Title: Trem-like transcript 2 protein (TREML2) in Homo sapiens

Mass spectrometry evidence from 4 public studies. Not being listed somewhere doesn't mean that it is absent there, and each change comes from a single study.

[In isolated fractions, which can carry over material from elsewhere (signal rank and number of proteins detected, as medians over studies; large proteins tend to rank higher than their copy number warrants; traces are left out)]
  MM.1S cells, cell surface  no. 610 of 2900 (1 study)
  LS1034 cells, culture medium  no. 1300 of 5700 (1 study)
  SW480 cells, culture medium  no. 1500 of 5100 (1 study)

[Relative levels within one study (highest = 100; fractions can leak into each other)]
  ALL-SIL cells 100, DND-41 cells 97, MOLT-13 cells 74, COG-LL-332h cells 69, down to KOPN-8 cells 5

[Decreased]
  BAP1 overexpression vs control, after syncytiotrophoblast differentiation, in syncytiotrophoblasts differentiated in culture from human trophoblast stem cells: 3-fold (n=3)